Caenorhabditis elegans pigs-1 GPI transamidase component PIG-S [Q22496]

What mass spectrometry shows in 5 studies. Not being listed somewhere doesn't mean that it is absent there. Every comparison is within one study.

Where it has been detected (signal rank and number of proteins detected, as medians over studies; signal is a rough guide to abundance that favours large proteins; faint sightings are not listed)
- young adult  rank 2700 of 4900 (1 study)
- whole organism  rank 3300 of 5200 (2 studies)
- whole animal  rank 3800 of 6000 (1 study)

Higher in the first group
- day 6 vs day 0, wild type, in insoluble protein aggregates from Caenorhabditis elegans: 1.7-fold (n=3)